Title: PAPSS2 (Bifunctional 3'-phosphoadenosine 5'-phosphosulfate synthase 2), Homo sapiens (entries 1 to 243 of 730)

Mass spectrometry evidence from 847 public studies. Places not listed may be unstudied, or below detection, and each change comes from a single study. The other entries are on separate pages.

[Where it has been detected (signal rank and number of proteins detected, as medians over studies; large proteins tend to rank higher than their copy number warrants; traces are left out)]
articular chondrocytes | rank 82 of 7200 (1 study)
bone marrow-derived mesenchymal stromal cells | rank 46 of 650 (1 study)
cartilage chondrocytes | rank 100 of 3100 (1 study)
cartilage | rank 54 of 620 (1 study)
Hs68 cells | rank 90 of 1200 (1 study)
H226 cells | rank 150 of 3100 (1 study)
mesangial cells | rank 260 of 6800 (1 study)
HFFF-TERT fibroblasts (Homo sapiens with human cytomegalovirus) | rank 270 of 5800 (1 study)
mesenchymal stem cells | rank 260 of 4800 (4 studies, 120 to 1600)
BJ-5ta cells | rank 350 of 6400 (1 study)
iPSC-derived endothelial cells | rank 360 of 6700 (1 study)
ileal surface epithelium | rank 150 of 1100 (1 study)
cholangiocytes | rank 400 of 7500 (1 study)
aortic smooth muscle cells | rank 340 of 5300 (1 study)
NCI-H1650 cells | rank 290 of 3300 (1 study)
liver sinusoidal endothelial cells | rank 420 of 6800 (1 study)
Tig120 fibroblasts | rank 330 of 3500 (1 study)
ECRF24 cells | rank 320 of 3300 (1 study)
endothelial cells | rank 380 of 4300 (1 study)
cervical squamous cell carcinoma cells | rank 470 of 6300 (1 study)
KGN cells | rank 380 of 4100 (3 studies, 370 to 960)
osteoblasts | rank 490 of 7100 (1 study)
placenta barrier model | rank 510 of 7000 (1 study)
HFFF2 cells | rank 500 of 6700 (1 study)
hTERT RPE-1 cells | rank 530 of 7100 (3 studies, 290 to 700)
MDA-MB-231-LM2 cells | rank 470 of 5600 (1 study)
EA.hy926 cells | rank 580 of 7900 (2 studies, 580 to 590)
HK-2 cells (Homo sapiens with Severe acute respiratory syndrome coronavirus 2) | rank 440 of 4300 (1 study)
HFF-1 cells (Homo sapiens with Monkeypox virus) | rank 360 of 3000 (1 study)
A-498 cells | rank 490 of 5300 (2 studies, 480 to 500)
kidney tubular epithelial cells | rank 640 of 9200 (1 study)
mammary epithelial and breast cancer cell lines | rank 440 of 4300 (1 study)
colon mucosa | rank 410 of 3700 (4 studies, 330 to 430)
SW1463 cells | rank 630 of 8600 (1 study)
lentoid bodies | rank 640 of 8700 (1 study)
hepatic stellate cells | rank 550 of 6400 (1 study)
dermal lymphatic endothelial cells | rank 470 of 4600 (1 study)
OECM-1 cells | rank 570 of 6700 (1 study)
adrenal gland | rank 560 of 6300 (3 studies, 470 to 620)
HFFF-TERT fibroblasts | rank 590 of 6900 (2 studies, 410 to 780)
GP2d cells | rank 570 of 6200 (1 study)
colon goblet cells | rank 590 of 6800 (1 study)
colon organoids | rank 530 of 5400 (2 studies, 490 to 580)
MRC-5 cells (Homo sapiens with Simian adenovirus Y25 with Severe acute respiratory syndrome coronavirus 2) | rank 560 of 5900 (1 study)
HFFF-TERT fibroblasts (Homo sapiens with Vaccinia virus) | rank 610 of 6900 (2 studies, 380 to 840)
LM2 cells | rank 630 of 7400 (1 study)
trophectoderm stem cells | rank 400 of 3000 (1 study)
TIG-3 cells | rank 600 of 6700 (1 study)
adipose-derived stem cells | rank 410 of 3100 (1 study)
bone marrow stromal stem cells | rank 460 of 3700 (1 study)
intervertebral disc | rank 280 of 1400 (1 study)
MCF7 and T47D cells | rank 680 of 7400 (1 study)
BJ fibroblasts | rank 400 of 2500 (1 study)
bone marrow mesenchymal stem cells | rank 510 of 4000 (3 studies, 310 to 550)
granulosa cells | rank 510 of 4000 (4 studies, 500 to 900)
dental pulp stem cells | rank 540 of 4400 (1 study)
fibroblasts (Homo sapiens with Murine respirovirus) | rank 700 of 7300 (1 study)
pancreatic stellate cells | rank 420 of 2600 (2 studies, 260 to 590)
coronary artery endothelial cells | rank 520 of 3900 (4 studies, 300 to 910)
LS180 cells | rank 880 of 11000 (1 study)
renal proximal tubular epithelial cells (Homo sapiens with BK polyomavirus) | rank 740 of 7500 (1 study)
SGBS preadipocytes | rank 440 of 2600 (1 study)
head and neck squamous cell carcinoma tumor | rank 830 of 9200 (1 study)
ileum | rank 520 of 3500 (1 study)
LPS141 cells | rank 720 of 6600 (1 study)
meibomian gland carcinoma cells | rank 540 of 3800 (1 study)
liver spheroids | rank 540 of 3700 (2 studies, 430 to 650)
pancreatic neuroendocrine neoplasm | rank 740 of 7000 (1 study)
liver endothelial cells | rank 820 of 8400 (1 study)
BT12 cells | rank 440 of 2400 (1 study)
1BR3-hTERT cells | rank 770 of 7400 (1 study)
Huh1 cells | rank 690 of 5900 (2 studies, 620 to 760)
HFF-1 cells | rank 620 of 4700 (4 studies, 370 to 1500)
valve interstitial cells | rank 800 of 7600 (1 study)
HFF-1 cells (Homo sapiens with Human betaherpesvirus 5) | rank 660 of 5100 (1 study)
NCI-H838 cells | rank 520 of 3100 (1 study)
NCI-H1975 cells | rank 690 of 5500 (2 studies, 630 to 750)
renal proximal tubular epithelial cells | rank 810 of 7500 (1 study)
RPE1 cells | rank 520 of 3000 (5 studies, 250 to 800)
brain endothelial cells | rank 870 of 8500 (1 study)
bone marrow mesenchymal progenitor cells | rank 560 of 3500 (1 study)
adrenal medulla | rank 470 of 2400 (1 study)
MRC-5 cells | rank 660 of 4700 (2 studies, 570 to 750)
SNU-423 cells | rank 780 of 6600 (1 study)
MCF-7 cells | rank 660 of 4600 (29 studies, middle half 460 to 900)
articular cartilage | rank 240 of 630 (3 studies, 140 to 1600)
AC16 cells (Homo sapiens with Severe acute respiratory syndrome coronavirus 2) | rank 650 of 4400 (1 study)
coronary artery smooth muscle cells | rank 590 of 3600 (2 studies, 560 to 630)
brain microvascular endothelial cells | rank 700 of 4900 (5 studies, 600 to 1600)
ascending colon | rank 480 of 2300 (1 study)
KM12L4a cells | rank 760 of 5600 (1 study)
ARPE-19 cells | rank 820 of 6600 (2 studies, 610 to 1000)
bone marrow plasma cells | rank 790 of 5900 (1 study)
aortic endothelial cells | rank 810 of 6100 (2 studies, 730 to 890)
WI-38 cells | rank 530 of 2500 (1 study)
HUVEC | rank 830 of 6000 (7 studies, 270 to 1300)
IMR-90 cells | rank 920 of 7500 (1 study)
decidua | rank 460 of 1900 (1 study)
HPNE cells | rank 760 of 4900 (1 study)
786-O cells | rank 440 of 1600 (3 studies, 61 to 580)
AC16 cells | rank 880 of 6500 (2 studies, 870 to 890)
SW1710 cells | rank 550 of 2500 (1 study)
terminal ileum | rank 440 of 1500 (1 study)
A549 cells (Homo sapiens with Severe acute respiratory syndrome coronavirus 2) | rank 750 of 4500 (3 studies, 390 to 1400)
skeletal muscle myotubes | rank 660 of 3400 (2 studies, 290 to 1000)
podocytes | rank 580 of 2700 (2 studies, 520 to 640)
umbilical vein endothelial cells | rank 730 of 4100 (6 studies, 580 to 800)
lung endothelial cells | rank 1100 of 8500 (1 study)
fibroblasts | rank 940 of 6800 (5 studies, 720 to 2400)
midbrain organoids | rank 920 of 6300 (1 study)
KM12SM cells | rank 950 of 6700 (1 study)
cardiac endothelial cells | rank 1100 of 8400 (1 study)
olfactory neuroepithelial cells | rank 630 of 2900 (1 study)
kidney endothelial cells | rank 1100 of 8500 (1 study)
endothelial colony forming cells | rank 1100 of 8300 (1 study)
inner annulus fibrosus | rank 370 of 970 (1 study)
blood outgrowth endothelial cells | rank 1100 of 8300 (1 study)
H4 neuroglioma cells | rank 710 of 3500 (1 study)
giant cell tumor of bone cells | rank 1000 of 7000 (1 study)
Caki-2 cells | rank 560 of 2100 (2 studies, 520 to 590)
colon | rank 810 of 4400 (7 studies, 420 to 1800)
KM12C cells | rank 1000 of 6800 (1 study)
hepatocyte spheroids | rank 700 of 3200 (3 studies, 450 to 910)
H460 cells | rank 680 of 3000 (1 study)
cytotrophoblast progenitor cells | rank 670 of 2900 (1 study)
hTERT-BJ-5ta fibroblasts | rank 600 of 2300 (1 study)
testicular peritubular cells | rank 650 of 2600 (2 studies, 510 to 780)
DKFZ-BT40 cells | rank 960 of 5600 (1 study)
ovarian clear cell carcinoma cells | rank 1000 of 6100 (1 study)
T24 cells | rank 980 of 5700 (3 studies, 570 to 1700)
DLD-1 cells | rank 810 of 3800 (9 studies, middle half 690 to 1200)
ACHN cells | rank 770 of 3400 (1 study)
intestinal organoid monolayers (Homo sapiens with microbial community) | rank 1100 of 6300 (1 study)
Caki-1 cells | rank 630 of 2200 (3 studies, 350 to 940)
choroid plexus organoids | rank 1100 of 6300 (1 study)
SK-N-SH cells (Homo sapiens with Severe acute respiratory syndrome coronavirus 2) | rank 920 of 4600 (1 study)
HMEC-1 cells | rank 780 of 3300 (1 study)
proximal colon | rank 540 of 1600 (1 study)
SW1990 cells | rank 1200 of 7000 (1 study)
hepatocytes | rank 820 of 3500 (7 studies, 500 to 1000)
NP/inner annulus fibrosus | rank 440 of 990 (1 study)
skin fibroblasts | rank 910 of 4300 (8 studies, middle half 710 to 1200)
RCC4 cells | rank 1100 of 6300 (1 study)
fibroblasts (Homo sapiens with Human betaherpesvirus 5) | rank 1200 of 6900 (1 study)
NCI-H23 cells | rank 1000 of 5400 (2 studies, 920 to 1200)
colorectal tumor | rank 900 of 4000 (5 studies, 510 to 1400)
ERα-CALUX cells | rank 980 of 4700 (1 study)
HCCLM3 cells | rank 1100 of 5800 (1 study)
SK-N-SH cells (Homo sapiens with West Nile virus) | rank 820 of 3200 (1 study)
SK-N-SH cells (Homo sapiens with Japanese encephalitis virus) | rank 820 of 3200 (1 study)
pancreatic islets | rank 990 of 4700 (3 studies, 870 to 1900)
primary hepatocytes | rank 1000 of 4900 (3 studies, 820 to 1000)
WPMY-1 cells | rank 810 of 3100 (1 study)
nasal mucosa | rank 930 of 4000 (1 study)
SiHa cells | rank 560 of 1400 (1 study)
foreskin fibroblasts | rank 820 of 3000 (3 studies, 410 to 1300)
A549 cells (Homo sapiens with Simian adenovirus Y25 with Severe acute respiratory syndrome coronavirus 2) | rank 1200 of 6400 (1 study)
SUIT-2 cells | rank 720 of 2300 (2 studies, 470 to 980)
A549-hACE2 cells | rank 1200 of 6700 (1 study)
NCI-H2030 cells | rank 1100 of 5600 (2 studies, 940 to 1300)
synovial membrane | rank 1300 of 7000 (1 study)
pancreatic tumor | rank 1300 of 7600 (3 studies, 1200 to 1500)
liver | rank 1000 of 4700 (20 studies, middle half 830 to 1200)
HLE-B3 cells | rank 1100 of 4600 (1 study)
MCF7-TR cells | rank 880 of 3100 (1 study)
OVCAR-8 cells | rank 1200 of 6000 (3 studies, 1100 to 2000)
outer annulus fibrosus | rank 610 of 1500 (1 study)
distal colon | rank 630 of 1600 (1 study)
A549-hACE2 cells (Homo sapiens with Severe acute respiratory syndrome coronavirus 2) | rank 1300 of 6700 (1 study)
Hs 578T cells | rank 1200 of 5600 (2 studies, 640 to 1700)
endometrial stromal cells | rank 570 of 1300 (1 study)
internal thoracic artery endothelial cells | rank 890 of 3000 (1 study)
A1847 cells | rank 1100 of 4400 (1 study)
synovial fibroblasts | rank 1300 of 6000 (1 study)
MDA-MB-231 cells | rank 1100 of 4700 (31 studies, middle half 870 to 1600)
SiHa cells (Homo sapiens with Human papillomavirus type 16) | rank 1000 of 3900 (1 study)
cancer-associated fibroblasts | rank 1300 of 6700 (2 studies, 260 to 2400)
myoblasts | rank 950 of 3400 (1 study)
A549 cells (Homo sapiens with Influenza A virus) | rank 1400 of 7100 (4 studies, 980 to 1500)
MDA-MB-415 cells | rank 1100 of 4000 (1 study)
cancer cell lines | rank 1400 of 6600 (1 study)
PANC-1 and stellate cell co-culture | rank 790 of 2200 (1 study)
patient-derived tumoroids | rank 1400 of 6600 (1 study)
HFFF2 cells (Homo sapiens with Human betaherpesvirus 5) | rank 1400 of 6800 (1 study)
myoblasts (Homo sapiens with Zika virus) | rank 970 of 3300 (1 study)
liver metastasis | rank 1400 of 7000 (1 study)
exocrine pancreas | rank 1300 of 5800 (2 studies, 820 to 1800)
HCC827 cells | rank 1200 of 4500 (2 studies, 470 to 1800)
SUIT-2.028 cells | rank 720 of 1700 (1 study)
cardiac fibroblasts | rank 970 of 3200 (2 studies, 800 to 1100)
breast | rank 1300 of 5900 (1 study)
SNU-387 cells | rank 1400 of 6300 (2 studies)
NCI-H1568 cells | rank 1500 of 7200 (1 study)
osteosarcoma cells | rank 1500 of 7100 (1 study)
triple-negative breast cancer cells | rank 840 of 2300 (1 study)
diffuse intrinsic pontine glioma cells | rank 1100 of 3800 (1 study)
metastatic pancreatic ductal adenocarcinoma tumor | rank 1500 of 7000 (1 study)
MFM223 and MDA-MB-231 cells | rank 1500 of 6900 (1 study)
AsPC-1 cells | rank 1100 of 4000 (3 studies, 470 to 1300)
SK-HEP-1 cells | rank 1100 of 3600 (1 study)
transplanted colon organoids | rank 1200 of 4700 (1 study)
A375R cells | rank 1400 of 5600 (1 study)
A549 cells (Homo sapiens with Human adenovirus C serotype 5) | rank 1400 of 5600 (1 study)
colorectal adenoma | rank 1300 of 5200 (2 studies, 990 to 1600)
lung | rank 1100 of 3400 (9 studies, middle half 900 to 1300)
U2OS cells | rank 1300 of 5200 (18 studies, middle half 1200 to 1800)
dermal fibroblasts | rank 1300 of 5300 (10 studies, middle half 780 to 1600)
SK-N-SH cells | rank 1100 of 3300 (1 study)
pancreas | rank 1100 of 3600 (6 studies, 980 to 2300)
trophectoderm-like cells | rank 1700 of 8600 (1 study)
nucleus pulposus | rank 530 of 830 (1 study)
pleura | rank 1400 of 5500 (1 study)
H1944 cells | rank 960 of 2700 (1 study)
glioblastoma cells | rank 1600 of 7200 (3 studies, 1100 to 2300)
kidney tubulointerstitium | rank 1500 of 6800 (1 study)
NCH82 cells | rank 960 of 2600 (1 study)
Huh7 cells (Homo sapiens with SARS coronavirus) | rank 1500 of 6500 (1 study)
H1299 cells | rank 1600 of 7300 (3 studies, 1100 to 2000)
lung microvascular endothelial cells | rank 1300 of 4600 (1 study)
A549 cells | rank 1500 of 6400 (25 studies, middle half 1200 to 1900)
PC-3 cells | rank 1600 of 6600 (8 studies, middle half 1300 to 1900)
HCC38 cells | rank 610 of 960 (1 study)
MelJuSo cells | rank 1600 of 6700 (1 study)
menstrual blood-derived mesenchymal stem cells | rank 710 of 1300 (1 study)
WM-266-4 cells | rank 990 of 2500 (1 study)
LN-229 cells | rank 1100 of 2900 (1 study)
intervertebral disc (Homo sapiens with Mycobacterium tuberculosis) | rank 740 of 1400 (1 study)
epithelial cells | rank 1100 of 2900 (1 study)
CFPAC-1 cells | rank 960 of 2300 (1 study)
placental villi | rank 1200 of 3200 (1 study)
Ishikawa cells | rank 1700 of 6800 (1 study)
Huh7 cells | rank 1800 of 7200 (11 studies, middle half 1300 to 2500)
kidney | rank 1300 of 4200 (4 studies, 1000 to 2200)
UPMM2 cells | rank 1100 of 3000 (1 study)
LS174T cells | rank 1400 of 4700 (2 studies, 720 to 2100)
kidney tubules | rank 1500 of 5000 (1 study)
DKFZ-BT66 cells | rank 1600 of 5700 (1 study)
SaOS-2 cells | rank 1800 of 7000 (1 study)
lung alveoli | rank 870 of 1700 (1 study)
lung adenocarcinoma cells | rank 1800 of 7100 (2 studies, 1300 to 2300)
myospheres | rank 1100 of 2500 (1 study)
HepaRG cells | rank 1000 of 2200 (3 studies, 810 to 1000)
HFFF-TERT fibroblasts (Homo sapiens with Human betaherpesvirus 5) | rank 1800 of 7000 (2 studies, 1100 to 2500)